Title: ansA (L-asparaginase 1) in Escherichia coli

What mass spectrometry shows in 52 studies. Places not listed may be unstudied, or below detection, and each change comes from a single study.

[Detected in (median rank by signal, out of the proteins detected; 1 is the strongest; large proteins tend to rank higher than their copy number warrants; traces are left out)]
- cultured cells (Escherichia coli with Piromyces finnis) [rank 160 of 1600 (1 study)]
- cultured cells (Escherichia coli with Escherichia virus T7) [rank 950 of 2700 (1 study)]
- biofilm [rank 890 of 2100 (2 studies, 800 to 980)]
- cultured cells [rank 990 of 1900 (48 studies, middle half 790 to 1200)]
- cultured cells (Escherichia coli with Escherichia phage hildybeyeler) [rank 1100 of 2400 (1 study)]

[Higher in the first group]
- Escherichia coli K-12 cells growing in LB; 90 min outgrowth vs stationary phase (0 min): 2.7× (n=2)

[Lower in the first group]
- Escherichia coli K-12 DH5α cells grown in M9LB medium; early stationary phase vs exponential phase: 1.3× (n=3)